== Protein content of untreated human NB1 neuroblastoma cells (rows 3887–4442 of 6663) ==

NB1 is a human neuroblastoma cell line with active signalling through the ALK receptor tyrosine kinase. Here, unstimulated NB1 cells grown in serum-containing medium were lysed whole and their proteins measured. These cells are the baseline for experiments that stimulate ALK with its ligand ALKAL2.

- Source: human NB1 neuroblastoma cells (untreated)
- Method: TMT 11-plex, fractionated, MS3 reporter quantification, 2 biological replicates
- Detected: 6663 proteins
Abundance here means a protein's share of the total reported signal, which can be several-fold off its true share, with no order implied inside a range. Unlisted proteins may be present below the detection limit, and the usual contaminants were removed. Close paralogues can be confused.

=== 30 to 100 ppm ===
gene	protein id
ACAD10	Q6JQN1
ACP1	P24666
ACSF3	Q4G176
ACSS2	Q9NR19
ADAM22	Q9P0K1
ADCY6	O43306
AFF1	P51825
AGAP1	Q9UPQ3
AGAP3	Q96P47
AGGF1	Q8N302
AGPAT3	Q9NRZ7
AKAP5	P24588
ALG9	Q9H6U8
ALKBH5	Q6P6C2
ALMS1	Q8TCU4
ANAPC4	Q9UJX5
ANK3	Q12955
APPL1	Q9UKG1
ARL15	Q9NXU5
ARMH3	Q5T2E6
ASCC1	Q8N9N2
ASH1L	Q9NR48
ATG3	Q9NT62
ATL2	Q8NHH9
ATP6AP1	Q15904
ATPAF2	Q8N5M1
ATRN	O75882
B4GAT1	O43505
BAALC	Q8WXS3
BABAM2	Q9NXR7
BACC1	Q8IXM2
BAG4	O95429
BID	P55957
BLTP2	Q14667
BORCS7	Q96B45
BRI3BP	Q8WY22
BRIX1	Q8TDN6
BRMS1L	Q5PSV4
BRPF1	P55201
BRWD1	Q9NSI6
BSCL2	Q96G97
BUD31	P41223
C12orf57	Q99622
C19orf25	Q9UFG5
C5orf24	Q7Z6I8
C6orf47	O95873
CA14	Q9ULX7
CAMKK1	Q8N5S9
CAMSAP3	Q9P1Y5
CANT1	Q8WVQ1
CARMIL1	Q5VZK9
CASP2	P42575
CCDC12	Q8WUD4
CCDC167	Q9P0B6
CCDC43	Q96MW1
CCDC77	Q9BR77
CCDC9	Q9Y3X0
CCDC91	Q7Z6B0
CCM2	Q9BSQ5
CCNA2	P20248
CCNT2	O60583
CD151	P48509
CD2BP2	O95400
CD58	P19256
CD99	P14209
CDC23	Q9UJX2
CDCA2	Q69YH5
CDIPT	O14735
CDK13	Q14004
CDK2	P24941
CDK7	P50613
CELF1	Q92879
CELF3	Q5SZQ8
CENPC	Q03188
CEP120	Q8N960
CEP43	O95684
CEP55	Q53EZ4
CHAC2	Q8WUX2
CHCHD1	Q96BP2
CHCHD6	Q9BRQ6
CHD9	Q3L8U1
CHMP1A	Q9HD42
CHMP2A	O43633
CHPF	Q8IZ52
CIAO1	O76071
CIC	Q96RK0
CKAP2	Q8WWK9
CKS2	P33552
CNNM3	Q8NE01
CNOT11	Q9UKZ1
CNOT7	Q9UIV1
CNPY4	Q8N129
COA4	Q9NYJ1
COMT	P21964
COQ3	Q9NZJ6
COQ5	Q5HYK3
DAD1	P61803
DAXX	Q9UER7
DBI	P07108
DCAF6	Q58WW2
DCP1B	Q8IZD4
DCTN5	Q9BTE1
DCX	O43602
DDX10	Q13206
DDX49	Q9Y6V7
DGKD	Q16760
DHX33	Q9H6R0
DHX40	Q8IX18
DIS3L	Q8TF46
DMAC2L	Q99766
DNAAF2	Q9NVR5
DNAJB2	P25686
DNAJB4	Q9UDY4
DNAJC1	Q96KC8
DNTTIP1	Q9H147
DOCK11	Q5JSL3
DPAGT1	Q9H3H5
DPH2	Q9BQC3
DPP6	P42658
DPY19L3	Q6ZPD9
DRAP1	Q14919
DVL2	O14641
DYRK1A	Q13627
ECE1	P42892
ECM1	Q16610
EED	O75530
ELL	P55199
EMC7	Q9NPA0
ENGASE	Q8NFI3
EPB41L2	O43491
EPN2	O95208
EPS8	Q12929
ERI3	O43414
ERLEC1	Q96DZ1
ESS2	Q96DF8
EXD2	Q9NVH0
EXOC6B	Q9Y2D4
EXOSC6	Q5RKV6
EXOSC7	Q15024
EXT2	Q93063
EXTL2	Q9UBQ6
FADS1	O60427
FAM120B	Q96EK7
FAM120C	Q9NX05
FARS2	O95363
FASTKD1	Q53R41
FBXO28	Q9NVF7
FNDC3A	Q9Y2H6
FOXRED1	Q96CU9
FRMD4A	Q9P2Q2
FUT11	Q495W5
FXN	Q16595
GAMT	Q14353
GATB	O75879
GLCE	O94923
GLIPR2	Q9H4G4
GLT8D1	Q68CQ7
GMIP	Q9P107
GMPR2	Q9P2T1
GNB2	P62879
GNPDA2	Q8TDQ7
GPN1	Q9HCN4
GPR89A	B7ZAQ6
GPX1	P07203
GPX4	P36969
GRAMD1B	Q3KR37
GRIK3	Q13003
GRK2	P25098
GTSE1	Q9NYZ3
H2AX	P16104
HACE1	Q8IYU2
HAND2	P61296
HDAC4	P56524
HDDC2	Q7Z4H3
HEATR5A	Q86XA9
HEBP1	Q9NRV9
HEXIM2	Q96MH2
HINT3	Q9NQE9
HMG20A	Q9NP66
HMGN4	O00479
HMOX1	P09601
HOMER3	Q9NSC5
HPS5	Q9UPZ3
HSPBP1	Q9NZL4
ICAM5	Q9UMF0
IFIT3	O14879
IFT74	Q96LB3
IGF1R	P08069
IGSF8	Q969P0
IMP3	Q9NV31
ING3	Q9NXR8
INPP1	P49441
INTS10	Q9NVR2
INTS2	Q9H0H0
INTS4	Q96HW7
IPO13	O94829
IRAK1	P51617
ITGA1	P56199
ITSN2	Q9NZM3
JAM2	P57087
KAZN	Q674X7
KBTBD11	O94819
KBTBD6	Q86V97
KCTD10	Q9H3F6
KDM4A	O75164
KDM5B	Q9UGL1
KHDRBS3	O75525
KIAA1671	Q9BY89
KIAA2013	Q8IYS2
KIF3C	O14782
KIN	O60870
KPNA1	P52294
LBR	Q14739
LGALSL	Q3ZCW2
LIFR	P42702
LIMD1	Q9UGP4
LMAN2L	Q9H0V9
LMCD1	Q9NZU5
LRWD1	Q9UFC0
LSM11	P83369
LSM7	Q9UK45
LSM8	O95777
LYSMD2	Q8IV50
LZTS2	Q9BRK4
MACO1	Q8N5G2
MAK16	Q9BXY0
MANBAL	Q9NQG1
MAP1LC3A	Q9H492
MAP4K3	Q8IVH8
MAP4K4	O95819
MAP7	Q14244
MAP7D3	Q8IWC1
MAPK3	P27361
MAPK8	P45983
MAST1	Q9Y2H9
MCRIP1	C9JLW8
MECR	Q9BV79
MED15	Q96RN5
MED16	Q9Y2X0
MEGF8	Q7Z7M0
MELTF	P08582
MEMO1	Q9Y316
MGAT2	Q10469
MGAT5	Q09328
MIDEAS	Q6PJG2
MIEF1	Q9NQG6
MLST8	Q9BVC4
MLYCD	O95822
MMAB	Q96EY8
MMTAG2	Q9BU76
MOB1B	Q7L9L4
MPHOSPH8	Q99549
MRAS	O14807
MRC2	Q9UBG0
MRPL33	O75394
MRPL4	Q9BYD3
MRPL40	Q9NQ50
MRPL41	Q8IXM3
MRPL50	Q8N5N7
MRPS18B	Q9Y676
MRRF	Q96E11
MTERF4	Q7Z6M4
MTFR1L	Q9H019
MTG1	Q9BT17
MTMR1	Q13613
MTPN	P58546
MTX2	O75431
MVD	P53602
MYL6B	P14649
MYO5B	Q9ULV0
N4BP1	O75113
NARF	Q9UHQ1
NCOA2	Q15596
NDEL1	Q9GZM8
NDUFA11	Q86Y39
NDUFB4	O95168
NEDD1	Q8NHV4
NEIL2	Q969S2
NEPRO	Q6NW34
NFASC	O94856
NFIX	Q14938
NGLY1	Q96IV0
NIPSNAP2	O75323
NKTR	P30414
NME3	Q13232
NME7	Q9Y5B8
NMNAT2	Q9BZQ4
NOM1	Q5C9Z4
NOP53	Q9NZM5
NPM3	O75607
NT5C	Q8TCD5
NT5DC3	Q86UY8
NTPCR	Q9BSD7
NUDT15	Q9NV35
NUMB	P49757
NUMBL	Q9Y6R0
NUTF2	P61970
NVL	O15381
OGFOD3	Q6PK18
OS9	Q13438
OTUD4	Q01804
PANK2	Q9BZ23
PARN	O95453
PARP4	Q9UKK3
PATL1	Q86TB9
PATZ1	Q9HBE1
PAXX	Q9BUH6
PBX1	P40424
PCBP2	Q15366
PCDHAC2	Q9Y5I4
PDIA5	Q14554
PDLIM7	Q9NR12
PDZD2	O15018
PEX2	P28328
PEX3	P56589
PEX6	Q13608
PGRMC1	O00264
PHC2	Q8IXK0
PHF20L1	A8MW92
PHF23	Q9BUL5
PHF8	Q9UPP1
PHKA1	P46020
PIK3CA	P42336
PIK3R2	O00459
PIP4K2B	P78356
PIP4P2	Q8N4L2
PITHD1	Q9GZP4
PKIA	P61925
PLAT	P00750
PLEKHG4	Q58EX7
PLK1	P53350
PNMA1	Q8ND90
POLB	P06746
POLE	Q07864
POLG2	Q9UHN1
POLR1D	P0DPB6
POLR2I	P36954
POLR2J2	Q9GZM3
POLR3D	P05423
POLR3F	Q9H1D9
PPIH	O43447
PPM1B	O75688
PPM1E	Q8WY54
PPOX	P50336
PPP1R12B	O60237
PPP6R1	Q9UPN7
PRKD2	Q9BZL6
PRKD3	O94806
PRNP	P04156
PRPF38A	Q8NAV1
PRPSAP2	O60256
PRRX1	P54821
PRTFDC1	Q9NRG1
PSEN1	P49768
PSMB10	P40306
PSMB8	P28062
PSMF1	Q92530
PSMG1	O95456
PTCD2	Q8WV60
PTDSS1	P48651
PTK2B	Q14289
PTP4A1	Q93096
PTPN2	P17706
PTRHD1	Q6GMV3
PVR	P15151
PWWP2A	Q96N64
PXDN	Q92626
R3HCC1	Q9Y3T6
RAB27A	P51159
RAB33B	Q9H082
RAB39A	Q14964
RAB39B	Q96DA2
RAB3B	P20337
RABGEF1	Q9UJ41
RAD17	O75943
RBL2	Q08999
RBMS3	Q6XE24
RCOR2	Q8IZ40
RCOR3	Q9P2K3
RDH14	Q9HBH5
RECQL4	O94761
REEP3	Q6NUK4
REEP6	Q96HR9
REPIN1	Q9BWE0
REPS1	Q96D71
RETREG1	Q9H6L5
RETSAT	Q6NUM9
RFX1	P22670
RHOB	P62745
RHPN2	Q8IUC4
RMDN2	Q96LZ7
RNASEH2B	Q5TBB1
RNF113A	O15541
RNF114	Q9Y508
RNF170	Q96K19
RNF25	Q96BH1
RNF31	Q96EP0
RNGTT	O60942
RPA3	P35244
RPAIN	Q86UA6
RPE	Q96AT9
RPIA	P49247
RPL22L1	Q6P5R6
RPL7L1	Q6DKI1
RPP38	P78345
RPRD1A	Q96P16
RPRD1B	Q9NQG5
RPS15	P62841
RPS6KA4	O75676
RPS6KA5	O75582
RRP7A	Q9Y3A4
RUSC1	Q9BVN2
RWDD1	Q9H446
SAMD1	Q6SPF0
SAMD4B	Q5PRF9
SAP30BP	Q9UHR5
SATB2	Q9UPW6
SCD5	Q86SK9
SCYL3	Q8IZE3
SDCCAG8	Q86SQ7
SDF2	Q99470
SDF2L1	Q9HCN8
SDHB	P21912
SEMA5A	Q13591
SEPTIN8	Q92599
SF3B5	Q9BWJ5
SGSM1	Q2NKQ1
SH2B2	O14492
SH3KBP1	Q96B97
SHCBP1	Q8NEM2
SHROOM3	Q8TF72
SIN3B	O75182
SIPA1L1	O43166
SKIL	P12757
SLC16A7	O60669
SLC25A15	Q9Y619
SLC25A32	Q9H2D1
SLC30A5	Q8TAD4
SLC35F6	Q8N357
SLC44A1	Q8WWI5
SLC52A2	Q9HAB3
SLC7A1	P30825
SLC9A6	Q92581
SLU7	O95391
SMS	P52788
SNRK	Q9NRH2
SNRPC	P09234
SNUPN	O95149
SORL1	Q92673
SOS2	Q07890
SOX11	P35716
SPDL1	Q96EA4
SPG21	Q9NZD8
SPRY2	O43597
SPTY2D1	Q68D10
SRBD1	Q8N5C6
SREBF1	P36956
SREBF2	Q12772
SRFBP1	Q8NEF9
SSBP4	Q9BWG4
SSR4	P51571
STEEP1	Q9H5V9
STIM1	Q13586
STK11IP	Q8N1F8
STK24	Q9Y6E0
STK25	O00506
STK38L	Q9Y2H1
STK4	Q13043
STRIP1	Q5VSL9
SUMO1	P63165
SUMO3	P55854
SURF6	O75683
SYNJ2BP	P57105
SYT11	Q9BT88
TAF7	Q15545
TANGO6	Q9C0B7
TBC1D16	Q8TBP0
TCF25	Q9BQ70
TEX264	Q9Y6I9
TFE3	P19532
THADA	Q6YHU6
THTPA	Q9BU02
TM7SF3	Q9NS93
TM9SF4	Q92544
TMA16	Q96EY4
TMED9	Q9BVK6
TMEM106B	Q9NUM4
TMEM11	P17152
TMEM115	Q12893
TMEM181	Q9P2C4
TMEM223	A0PJW6
TMEM68	Q96MH6
TMEM70	Q9BUB7
TMEM94	Q12767
TMTC4	Q5T4D3
TMX4	Q9H1E5
TNIK	Q9UKE5
TNRC6C	Q9HCJ0
TOMM20	Q15388
TP53I11	O14683
TP53RK	Q96S44
TPRN	Q4KMQ1
TRAF2	Q12933
TRAFD1	O14545
TRAPPC12	Q8WVT3
TRAPPC6B	Q86SZ2
TRAPPC9	Q96Q05
TREX1	Q9NSU2
TRIM16	O95361
TRMT61B	Q9BVS5
TRMU	O75648
TRUB2	O95900
TSEN2	Q8NCE0
TTBK1	Q5TCY1
TTI1	O43156
TUBGCP5	Q96RT8
TUT1	Q9H6E5
TVP23B	Q9NYZ1
TYW1	Q9NV66
UBE2D1	P51668
UBE2D2	P62837
UBE2J1	Q9Y385
UBE2R2	Q712K3
UBE2S	Q16763
UBE2V2	Q15819
UIMC1	Q96RL1
UNC119B	A6NIH7
UQCC1	Q9NVA1
USP16	Q9Y5T5
USP3	Q9Y6I4
VIRMA	Q69YN4
VKORC1	Q9BQB6
WASH2P	Q6VEQ5
WASHC2A	Q641Q2
WDR35	Q9P2L0
WDR55	Q9H6Y2
WDR62	O43379
WIPF2	Q8TF74
WIPI2	Q9Y4P8
WRAP53	Q9BUR4
XXYLT1	Q8NBI6
XYLB	O75191
YJU2	Q9BW85
ZBTB40	Q9NUA8
ZC3HC1	Q86WB0
ZDHHC5	Q9C0B5
ZFAND6	Q6FIF0
ZFP64	Q9NTW7
ZNF146	Q15072
ZNF330	Q9Y3S2
ZNF428	Q96B54
ZNF592	Q92610
ZNF629	Q9UEG4
ZNHIT6	Q9NWK9
ZSCAN18	Q8TBC5
ZWINT	O95229